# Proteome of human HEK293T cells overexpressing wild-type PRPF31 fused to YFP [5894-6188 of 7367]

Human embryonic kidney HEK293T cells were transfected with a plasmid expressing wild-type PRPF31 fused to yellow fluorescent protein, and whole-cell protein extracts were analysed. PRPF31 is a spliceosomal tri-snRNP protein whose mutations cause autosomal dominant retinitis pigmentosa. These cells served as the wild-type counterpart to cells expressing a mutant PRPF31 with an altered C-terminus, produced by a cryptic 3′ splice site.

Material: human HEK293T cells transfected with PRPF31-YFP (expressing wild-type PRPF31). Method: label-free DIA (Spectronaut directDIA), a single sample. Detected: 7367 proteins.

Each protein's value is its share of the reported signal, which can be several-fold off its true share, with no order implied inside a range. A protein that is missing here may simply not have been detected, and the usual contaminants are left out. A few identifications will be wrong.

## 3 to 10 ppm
ACP6; ACSS3; ADAM15; ADIPOR2; AGO3; ALDH1L2; ALKBH1; ALKBH8; AMDHD2; ANKRD40.
ANKRD50; ANKRD54; APH1A; APPL2; ARHGAP12; ARHGAP32; ARHGEF26; ARHGEF5; ARMC5; ARMCX2.
ARRB1; ARSA; ARSK; ASXL2; ATL3; ATP13A3; B3GLCT; BBS2; BBX; BCAP29.
BCL2L11; BLOC1S4; BMP2K; BSCL2; C12orf57; C1GALT1; C2CD2L; C2orf69; CARMIL2; CCDC186.
CCDC32; CCDC8; CCDC88C; CCDC90B; CDC42EP1; CDC6; CDCA3; CDK17; CDK18; CDK5RAP2.
CDS2; CENPK; CLASRP; CLCN3; CORO2A; COX6A1; CROCC; CSNK1G2; CTIF; DCAF10.
DCAF6; DDHD1; DEPDC7; DHRS2; DIS3L2; DNAJC6; DOCK5; DTWD1; DYNC2I1; EOGT.
EPC1; EPM2AIP1; EPN2; ERCC6; EXT2; FAAH; FAM171A1; FAM234A; FAM3A; FAM76B.
FAM8A1; FANCA; FANCG; FARS2; FASTKD1; FBRS; FBXO33; FEZ2; FHIP1B; FMC1.
FREM3; GAB1; GALNT1; GBA2; GLRX2; GNG4; GON4L; GPBP1L1; GRK5; GTF2H1.
H1-6; HACE1; HAUS7; HDAC7; HECTD4; HES1; HIC2; ICE2; ICMT; IFT88.
ING1; ING5; INO80C; ISG20L2; ITM2C; ITPKC; ITPR1; ITPRIP; JMJD1C; KANSL3.
KAT14; KDELR1; KDM5A; KIAA1671; KIF3C; KLC3; L3MBTL2; LARP6; LENG9; LETMD1.
LIN37; LLGL2; LRR1; LRRC14; LZTS2; MADD; MAF1; MAN1B1; MAN2C1; MAPK7.
MCC; MCRS1; METTL21A; MFSD1; MFSD4B; MIGA1; MMACHC; MND1; MRM1; MT-CO1.
MTERF1; MTFMT; MUL1; MYO9A; NAT1; NBEAL2; NDEL1; NEPRO; NFIX; NFX1.
NHERF2; NHSL1; NLRX1; NRGN; NSD1; NSMAF; OXSM; PAAT; PALM; PCGF5.
PHLPP1; PI4K2B; PIAS4; PIGH; PITPNC1; PJA2; PLPP3; POLR3H; POMP; POP5.
PPM1E; PPP1R18; PPP1R3E; PRKCQ; PRR12; PSTPIP2; PXMP4; QPRT; RAB11A; RAB3B.
RAD54B; RALGPS2; RASAL2; RAVER2; RB1CC1; RBM23; RBM41; RBM47; RC3H1; RCOR3.
RFX5; RGPD8; RHBDD3; RLF; RNASEH1; RNF149; RNF34; ROR2; RPUSD4; SELENOT.
SERINC3; SERPINI1; SH2D4A; SH3GL3; SHB; SLC19A2; SLC20A1; SLC27A1; SLC30A5; SLC38A7.
SLC44A2; SLC5A3; SLC9A1; SLIT2; SMCR8; SNX24; SPAG1; SPINT2; SPIRE1; SPNS1.
SREBF1; SRP19; STIL; STK11; STK25; TACC2; TAF10; TAF1A; TAF9B; TANGO6.
TAOK3; TAP1; TATDN3; TBC1D1; TBC1D7; TCF7L1; TESC; TGOLN2; THUMPD2; TM7SF2.
TMED3; TMEM126B; TMEM131; TMEM147; TMEM186; TMEM245; TMEM68; TMUB2; TP53I11; TP53I3.
TRIM32; TRMT61B; TSPAN15; TTPAL; TUT1; TWSG1; UBE2F; UBN1; UBXN8; UEVLD.
UIMC1; ULBP2; USP20; VEZT; VGLL4; VMA22; VPS37B; VPS37C; VRK2; WASHC2A.
WDR20; WDR24; WDR59; WHR1; WWP2; ZBTB11; ZC3H10; ZFP64; ZFYVE27; ZKSCAN1.
ZNF19; ZNF33A/ZNF33B; ZNF536; ZNF592; ZNF711.